== coxG1 – Carbon monoxide dehydrogenase, Cupriavidus necator ==

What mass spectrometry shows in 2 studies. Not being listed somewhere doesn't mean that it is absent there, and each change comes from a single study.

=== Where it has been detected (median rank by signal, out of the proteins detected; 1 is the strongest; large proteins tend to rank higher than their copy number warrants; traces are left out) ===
  cultured cells  #630 of 4100 (1 study)

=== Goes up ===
  Cupriavidus necator H16 strain 2071 autotrophic cultures | 5% CO2 vs 0.05% CO2 | 8.2x (n=3)

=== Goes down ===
  Cupriavidus necator H16 cells from substrate-limited chemostats | dilution rate 0.25 per h vs 0.05 per h, both fructose-limited | 10x (n=4)
  Cupriavidus necator H16 cells from substrate-limited chemostats | dilution rate 0.25 per h vs 0.05 per h, both formate-limited | 7.2x (n=4)